## CCDC138 (Coiled-coil domain-containing protein 138) in Homo sapiens [Q96M89]

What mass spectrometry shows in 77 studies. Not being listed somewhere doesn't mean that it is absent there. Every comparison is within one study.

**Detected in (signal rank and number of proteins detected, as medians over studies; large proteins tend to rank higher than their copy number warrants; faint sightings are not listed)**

- sperm: rank 3500 of 6800 (2 studies, 2600 to 4400)
- Jurkat cells: rank 4000 of 7700 (1 study)
- HEK293T cells: rank 4000 of 7400 (9 studies, middle half 3200 to 5000)
- embryoid bodies: rank 4600 of 9500 (1 study)
- induced pluripotent stem cells: rank 4100 of 7100 (3 studies, 3800 to 4900)
- HEK293 cells: rank 4600 of 8900 (5 studies, 2600 to 5900)
- SUM159PT cells: rank 4200 of 7200 (1 study)
- low-grade serous ovarian carcinoma cell lines: rank 3800 of 5500 (1 study)
- Flp-In T-REx 293 cells: rank 4800 of 8300 (1 study)
- GP2d cells: rank 4300 of 6700 (1 study)
- cancer cell lines: rank 4500 of 7300 (1 study)
- SK-MEL-28 cells: rank 5500 of 11000 (1 study)
- T-REx-293 cells: rank 5000 of 8900 (1 study)
- Flp-In 293 cells: rank 4700 of 7700 (1 study)
- melanoma cells: rank 4800 of 7400 (1 study)
- T-ALL cells: rank 4900 of 7500 (1 study)
- 293T cells: rank 5100 of 7600 (1 study)
- K562 cells: rank 5200 of 7600 (2 studies, 4900 to 5500)
- 293T cells (Homo sapiens with Severe acute respiratory syndrome coronavirus 2): rank 5200 of 7600 (1 study)
- HEK293 Flp-In cells: rank 5700 of 8400 (1 study)
- foreskin fibroblasts: rank 5900 of 9000 (1 study)
- LNCaP cells: rank 5900 of 8800 (1 study)
- Mast97 cells: rank 5900 of 8700 (1 study)
- embryonic stem cells: rank 6000 of 9000 (1 study)
- HCT116 cells: rank 6700 of 11000 (1 study)
- NCI-H660 cells: rank 6400 of 9500 (1 study)
- D283 Med cells: rank 6500 of 9600 (1 study)
- 1321N1 cells: rank 7300 of 11000 (1 study)
- Huh7 cells: rank 7400 of 11000 (1 study)
- MDA-MB-468 cells: rank 7400 of 11000 (1 study)

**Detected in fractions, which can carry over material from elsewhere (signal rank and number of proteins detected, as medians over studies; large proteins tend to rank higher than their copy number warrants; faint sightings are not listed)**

- HEK293 cells, polysome fractions 11-20: rank 620 of 2300 (1 study)
- HEK293T cells, microsomes: rank 1300 of 5600 (1 study)

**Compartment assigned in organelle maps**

- centrosome: HEK293 cells
- Golgi apparatus, including endosome and lysosome: MCF7 cells

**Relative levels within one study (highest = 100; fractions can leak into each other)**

- CAL-51 cells 100, HCC38 cells 72, T47D cells 50, HCC1143 cells 45, down to HCC1419 cells 27
- foreskin fibroblasts 100, embryoid bodies 32, embryonic stem cells 14
- DND-41 cells 100, MOLT-4 cells 90, ALL-SIL cells 87, A3 cells 86, down to COG-LL-355h cells 21
- fractions of HEK293T cells: microsomes 100, REEP5-positive ER membrane vesicles 78, whole 34
- fractions of HEK293T cells: SEC61b-positive ER membrane vesicles 100, microsomes 90, whole 48

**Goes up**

- embryoid body differentiation vs undifferentiated stem cells — embryoid bodies differentiated from human HS980 embryonic stem cells vs human HS980 embryonic stem cells — 2.3-fold (n=3)
- MG132 vs untreated, in wild type — mitochondria isolated from human HEK293 cells — 2.1-fold (n=3)
- Tim8b knockout vs wild type, both untreated — human HEK293 cells — 2-fold (n=3)
- HA-tagged Orf9b expression vs mock, in TOM70 knockdown cells — human HEK293 cells grown on galactose medium — quantified only in KD Orf9b (n=4)
- chronic heat stress 39 °C for 4 days vs 37 °C, Hsp90α knockout — human HEK293T cells — 1.5-fold (n=3)
- MG132 vs DMSO in cysteine-free medium — human HEK293T cells — 2.3-fold (n=4)
- MLN4924 vs DMSO in cysteine-free medium — human HEK293T cells — 1.9-fold (n=4)
- large cell neuroendocrine carcinoma vs adenocarcinoma — early-stage non-small cell lung cancer tumours — 1.8-fold (n=10)
- VZV infection (30 h) vs uninfected — human SK-N-BE2 neuroblastoma cells — 3.2-fold (n=4)
- MPP8 knockout vs non-targeting control — human SK-N-BE2 neuroblastoma cells expressing Cas9 — 1.9-fold (n=3)

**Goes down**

- gefitinib (48 h) vs untreated, both with BCL6 siRNA — human A431 epidermoid carcinoma cells — 1.5-fold (n=3)
- embryoid body differentiation vs undifferentiated stem cells — embryoid bodies differentiated from human H9 embryonic stem cells vs human H9 embryonic stem cells — 1.3-fold (n=3)
- BI03058451 (1 µM, 24 h) vs DMSO — human HEK293 cells — 1.9-fold (n=3)
- cycloheximide (100 µg/ml, 24 h) vs DMSO — human HEK293 cells — 1.5-fold (n=3)
- CC-885 (1 µM, 24 h) vs DMSO — human HEK293 cells — 1.7-fold (n=3)
- ATP5F1B knockout vs wild type — human HEK293 cells — 1.8-fold (n=3)
- SDHA knockout vs control — human HEK293 cells — 14-fold (n=3)
- hypoxia (1% O2, 1 week) vs normoxia (21% O2) — human HEK293 wild-type cells — 1.9-fold (n=3)
- chronic heat stress 39 °C for 1 day vs 37 °C, Hsp90β knockout — human HEK293T cells — 1.8-fold (n=3)
- cysteine-free medium vs complete medium (24 h) — human HEK293T cells — 1.8-fold (n=4)
- MARCHF6 knockout vs non-targeting control — human HEK293T cells — 1.4-fold (n=3)
- acetaminophen vs DMSO vehicle — human HepG2 hepatoma cells — 1.6-fold (n=3)
- induced hepatocytes vs iPSCs, both control — induced hepatocytes differentiated from human iPSCs in culture vs human induced pluripotent stem cells — quantified only in iPSC control (n=5)
- Ngn2-induced neurons (18 days) vs hiPSCs — human hiPSC-derived Ngn2-induced neurons vs human hiPSCs — 98-fold (n=2)
- day 7 of neuronal induction vs undifferentiated iPSCs — human iPSC-derived cells carrying doxycycline-inducible NGN2, cultured feeder-free — quantified only in iPSC (n=3)
- day 14 of neuronal induction vs undifferentiated iPSCs — human iPSC-derived cells carrying doxycycline-inducible NGN2, cultured feeder-free — quantified only in iPSC (n=3)
- pitavastatin (24 h) vs DMSO, in BRAF-inhibitor resistant cells — human K029A melanoma cells — 1.4-fold (n=3)
- chronic BRAF-inhibitor resistant vs parental, both DMSO-treated — human K029A melanoma cells — 1.6-fold (n=3)
- compound T (48 h) vs DMSO — human LNCaP cells — 3.4-fold (n=3)
- WEHI-092 (6 h) vs DMSO — human MDA-MB-231 breast cancer cells — quantified only in control 6 h (n=5)
- IFN-γ (48 h) vs no IFN-γ, both with PTP4A1 siRNA — human NCI-H1944 lung adenocarcinoma cells — 1.7-fold (n=3)
- DOT1L inhibitor plus EZH2 inhibitor vs DMSO — human OCI-Ly18 diffuse large B cell lymphoma cells — 1.5-fold (n=4)
- 500 nM brequinar (7 days) vs DMSO — human PaTu-8902 pancreatic cancer cells — 1.3-fold (n=3)
- 5 uM brequinar (7 days) vs DMSO — human PaTu-8902 pancreatic cancer cells — 1.3-fold (n=3)
- 5 uM brequinar (24 h) vs DMSO — human PaTu-8988T pancreatic cancer cells — 1.8-fold (n=3)
- compound T (48 h) vs DMSO — human PC3 cells — 3.7-fold (n=3)
- differentiation for 10 days vs undifferentiated, wild type — human SH-SY5Y neuroblastoma cells — 5.1-fold (n=3)

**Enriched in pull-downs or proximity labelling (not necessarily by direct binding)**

- RAF1 catalytic domain-TurboID vs GFP-TurboID, both in full medium — streptavidin pull-downs of biotinylated proteins from human cells with doxycycline-inducible TurboID fusions — 2-fold (n=3)
- RAF1 catalytic domain-TurboID vs GFP-TurboID, both serum starved for 20 h — streptavidin pull-downs of biotinylated proteins from human cells with doxycycline-inducible TurboID fusions — 2.1-fold (n=3)
- RAF1 catalytic domain-TurboID vs GFP-TurboID, both amino acid starved for 30 min — streptavidin pull-downs of biotinylated proteins from human cells with doxycycline-inducible TurboID fusions — 2.8-fold (n=3)
- PIH1D1 BioID vs EGFP BioID, with FBS — streptavidin pull-downs of BioID-labelled proteins from human Flp-In T-REx 293 cells — quantified only in PIH1D1 FBS (n=3)
- UXT BioID vs EGFP BioID, with FBS — streptavidin pull-downs of BioID-labelled proteins from human Flp-In T-REx 293 cells — quantified only in UXT FBS (n=3)
- GFP-FIP200 pull-down vs GFP alone, complete medium — GFP-Trap pull-downs from doxycycline-induced human Flp-In T-REx 293 cells — 5.7-fold (n=3)
- GFP-FIP200 pull-down vs GFP alone, EBSS starvation for 2 h — GFP-Trap pull-downs from doxycycline-induced human Flp-In T-REx 293 cells — 6.6-fold (n=3)
- TurboID-UPF3B wild type vs TurboID control — proximity-labelled proteins in human Flp-In T-REx 293 UPF3B knockout cells — quantified only in UPF3B wild type (n=3)
- RNPS1 RRM-TurboID vs NLS-TurboID control — streptavidin pull-downs of biotinylated proteins from human HEK293 Flp-In T-REx cells expressing FLAG-TurboID constructs — quantified only in RNPS1 RRM (n=4)
- PSMA4-miniTurbo pull-down vs miniTurbo-only control pull-down, both untreated — streptavidin pull-downs of biotinylated proteins from human HEK293 (Flp-In T-REx) cells expressing PSMA4-miniTurbo vs streptavidin pull-downs of biotinylated proteins from human HEK293 (Flp-In T-REx) cells expressing miniTurbo alone — 2.3-fold (n=4)
- TurboID-SCAPER pull-down vs untagged cells, both with combretastatin A4 — streptavidin pull-downs of biotinylated proteins from human Flp-In T-REx HEK293 cells — 4.1-fold (n=2)
- TurboID-RNF10 (24 h) pull-down vs TurboID-eGFP (6 h induction) pull-down — streptavidin pull-downs of biotinylated proteins from human HEK293 Flp-In cells expressing TurboID-RNF10 vs streptavidin pull-downs of biotinylated proteins from human HEK293 Flp-In cells expressing TurboID-eGFP — 3.2-fold (n=3)
- FLAG-GABARAPL1 pull-down vs control — anti-FLAG pull-downs from human HEK293T cells — quantified only in GABARAPL1 WT (n=2)
- organic solvent extraction followed by Ti4+-IMAC capture vs total cell lysate — human 293T cells — quantified only in Ti4+-IMAC capture (n=3)
- BioID-Myc-EYA4 pull-down vs BioID-Myc alone — streptavidin pull-downs of biotinylated proteins from human HEK293T cells expressing BioID-Myc constructs — 2.8-fold (n=4)
- TurboID::SQSTM1 pull-down vs TurboID alone — streptavidin pull-downs of biotinylated proteins from human HEK-293T cells transduced with lentiviral constructs — 18-fold (n=4)
- BioID1-LRRK2 pull-down vs BioID1 tag alone — BioID1 streptavidin pull-downs from human HEK293T cells — quantified only in BioID1-LRRK2 (n=8)
- TurboID-TRIM52 pull-down vs TurboID-EGFP pull-down, both untreated — streptavidin pull-downs of biotinylated proteins from human RKO cells expressing TurboID-TRIM52 vs streptavidin pull-downs of biotinylated proteins from human RKO cells expressing TurboID-EGFP — quantified only in TRIM52 untreated (n=3)

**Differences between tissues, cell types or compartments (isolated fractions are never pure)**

- foreskin fibroblasts vs HS980 embryonic stem cells — Homo sapiens — 7.4-fold higher (n=3)
- microsomes vs cell lysate — human HEK293T cells expressing cleavable epitope-tagged REEP5 — 2.8-fold higher (n=3)
- microsomes vs cell lysate — human HEK293T cells expressing cleavable epitope-tagged SEC61b — 1.8-fold higher (n=3)

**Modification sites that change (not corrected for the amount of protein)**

- K123 ubiquitination (diGly remnant on lysine) (Q96M89): CCNF knockout vs wild type — human SH-SY5Y cells — 2.1-fold higher (n=4)
- K230 ubiquitination (GlyGly-Lys) (Q96M89): SARS-CoV-2 infection (24 h) vs mock — human A549-ACE2 cells — 1.8-fold lower (n=4)
- S149 phosphorylation (Q96M89): LB-100 (4 µM, 12 h) vs untreated — human SW-480 colorectal adenocarcinoma cells — quantified only in untreated (n=4)
- S154 phosphorylation (Q96M89): 30 min anti-IgM stimulation vs unstimulated, both with DMSO solvent — human BL-2 Burkitt lymphoma cells — 1.5-fold lower (n=2)
- S469 phosphorylation (Q96M89): 4 days vs 0 min of differentiation — human pluripotent stem cells differentiating into cerebral organoids — 1.5-fold lower (n=4)
- S469 phosphorylation (Q96M89): 8 days vs 0 min of differentiation — human pluripotent stem cells differentiating into cerebral organoids — 1.6-fold lower (n=4)
- T76 phosphorylation (Q96M89): 30 min anti-IgM stimulation vs unstimulated, both with DMSO solvent — human BL-2 Burkitt lymphoma cells — 1.4-fold lower (n=2)